# Eif4g1 (Eukaryotic translation initiation factor 4 gamma 1), Mesocricetus auratus

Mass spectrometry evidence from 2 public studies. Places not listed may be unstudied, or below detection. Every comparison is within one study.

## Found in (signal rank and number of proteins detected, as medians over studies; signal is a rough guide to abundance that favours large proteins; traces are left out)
- BHK-21 cells — #220 of 7000 (1 study)
- inferior colliculus — #1700 of 5000 (1 study)

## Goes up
- 4 °C cold exposure vs 37 °C, in hamster BHK-21 fibroblast cells: 1.3x (n=4)